Title: 40S ribosomal protein S23 (rps23) in Xenopus tropicalis

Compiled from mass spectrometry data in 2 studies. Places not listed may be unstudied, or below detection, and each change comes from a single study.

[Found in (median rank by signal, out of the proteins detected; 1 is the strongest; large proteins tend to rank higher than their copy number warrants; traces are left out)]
• toe tip; no. 530 of 2300 (1 study)
• back skin; no. 550 of 2100 (1 study)
• embryo; no. 600 of 1900 (1 study)
• toe tip with claw; no. 710 of 2100 (1 study)